== IPPK – Inositol-pentakisphosphate 2-kinase, Homo sapiens ==

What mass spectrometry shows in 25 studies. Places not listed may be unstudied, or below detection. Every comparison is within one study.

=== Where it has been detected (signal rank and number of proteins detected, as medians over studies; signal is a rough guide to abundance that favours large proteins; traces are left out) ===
- HaCaT cells; rank 3800 of 6600 (1 study)
- HaCaT cells (Homo sapiens with Human alphaherpesvirus 1); rank 4300 of 6600 (1 study)
- cultured breast cell line; rank 4500 of 6900 (1 study)
- HEK293 cells; rank 4400 of 6400 (2 studies, 2900 to 5900)
- RKO cells; rank 4800 of 7200 (2 studies, 4500 to 5000)
- MDA-MB-468 cells; rank 6300 of 11000 (1 study)
- HCT116 cells; rank 6100 of 9900 (2 studies, 5700 to 6500)
- A375 cells; rank 5800 of 9000 (1 study)
- 1321N1 cells; rank 6600 of 11000 (1 study)
- SK-MEL-28 cells; rank 7500 of 11000 (1 study)

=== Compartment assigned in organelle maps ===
- nucleus; NCI-H2009 cells

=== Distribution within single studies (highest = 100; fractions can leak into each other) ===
- SK-BR-3 cells 100, HCC1954 cells 73, LCC2 cells 68, HCC1937 cells 67, down to HCC70 cells 48
- Jurkat cells 100, A3 cells 80, TANOUE cells 73, COG-LL-356h cells 69, down to BE-13 cells 26

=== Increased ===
- human HT-1080 fibrosarcoma cells; elesclomol with CuCl2 vs vehicle (DMSO): 2.1× (n=3)
- human JMSU1 bladder cancer cells; erdafitinib-resistant vs parental: 2× (n=3)
- human K029A melanoma cells; chronic BRAF-inhibitor resistant vs parental, both DMSO-treated: 1.8× (n=3)
- human K029A melanoma cells; pitavastatin plus GGPP vs pitavastatin alone, in BRAF-inhibitor resistant cells: 1.4× (n=3)
- human MDA-MB-231 breast cancer cells; WEHI-092 (6 h) vs DMSO: 74× (n=5)

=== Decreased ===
- human A431 epidermoid carcinoma cells; gefitinib (48 h) vs untreated, both with control siRNA: 1.4× (n=3)
- human A431 epidermoid carcinoma cells; gefitinib (48 h) vs untreated, both with BCL6 siRNA: 1.6× (n=3)
- cultured human cells (FamC set); Torin vs DMSO: 1.7× (n=4)
- cultured human cells (FamB set); Torin vs DMSO: 1.8× (n=4)
- human HEK cells with inducible His-tagged SPG7; doxycycline-induced SPG7 E409Q vs uninduced (DMSO): 2.8× (n=5)
- human HT29 colorectal cancer cells; PHD2 and GSTP1 double knockout vs control: 1.8× (n=3)
- H9 human embryonic stem cells differentiating into induced neurons by NGN2 induction; day 2 vs day 0 of neuronal differentiation: 1.5× (n=2)
- H9 human embryonic stem cells differentiating into induced neurons by NGN2 induction; day 4 vs day 0 of neuronal differentiation: 2.3× (n=2)
- H9 human embryonic stem cells differentiating into induced neurons by NGN2 induction; day 6 vs day 0 of neuronal differentiation: 2.2× (n=2)
- H9 human embryonic stem cells differentiating into induced neurons by NGN2 induction; day 8 vs day 0 of neuronal differentiation: 2.5× (n=2); this study has 2 more such comparisons
- human KOLF2.1J iPSCs differentiated into neurons in culture; day 3 of neuronal differentiation vs undifferentiated iPSCs: 2.3× (n=5)
- human KOLF2.1J iPSCs differentiated into neurons in culture; day 7 of neuronal differentiation vs undifferentiated iPSCs: 5.9× (n=5)
- human K029A melanoma cells; pitavastatin (24 h) vs DMSO, in BRAF-inhibitor resistant cells: 1.5× (n=3)
- human LNCaP cells; compound T (48 h) vs DMSO: quantified only in LNCaP DMSO (n=3)
- human OCI-Ly8 diffuse large B cell lymphoma cells; EZH2 inhibitor vs DMSO: 2.1× (n=4)
- human SW1222 colorectal cancer cells; hypoxia vs normoxia, both at pH 6.4: 1.8× (n=3)
- human SW1222 colorectal cancer cells; acidic pH 6.4 vs pH 7.4, both in hypoxia: 1.8× (n=3)
- human naive pluripotent stem cells differentiated in 2D culture toward trophectoderm; 2% DMSO vs N2B27 medium without DMSO: 1.5×

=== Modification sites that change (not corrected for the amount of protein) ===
- S282 phosphorylation (Q9H8X2): human BL-2 Burkitt lymphoma cells; 30 min anti-IgM stimulation vs unstimulated, both with DMSO solvent: 1.4× higher (n=2)